**Uncharacterized protein C1420.01c (SPAC1420.01c) in Schizosaccharomyces pombe [Q9UTM5]**

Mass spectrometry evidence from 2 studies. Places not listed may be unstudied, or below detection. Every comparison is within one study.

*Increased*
* Schizosaccharomyces pombe whole-cell lysates | phosphate-free medium for 4 h vs before starvation | 3.7-fold
* Schizosaccharomyces pombe whole-cell lysates | phosphate-free medium for 8 h vs before starvation | 4-fold
* Schizosaccharomyces pombe whole-cell lysates | phosphate-free medium for 12 h vs before starvation | 3.7-fold
* Schizosaccharomyces pombe whole-cell lysates | phosphate-free medium for 24 h vs before starvation | 4.7-fold
* culture medium of Schizosaccharomyces pombe cells grown in defined synthetic medium for 12 h | phosphate starvation for 12 h vs phosphate-replete medium | 1.8-fold (n=3)